== Felis catus Collagen type IV alpha 2 chain (COL4A2) ==

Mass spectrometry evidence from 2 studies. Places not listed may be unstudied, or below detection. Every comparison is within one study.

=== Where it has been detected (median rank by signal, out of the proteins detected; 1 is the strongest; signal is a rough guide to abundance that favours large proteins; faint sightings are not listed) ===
- adipose tissue; no. 19 of 350 (1 study)
- connective tissue; no. 230 of 1800 (1 study)
- skeletal muscle; no. 440 of 2100 (1 study)
- renal medulla; no. 1300 of 2400 (1 study)
- renal cortex; no. 1500 of 2600 (1 study)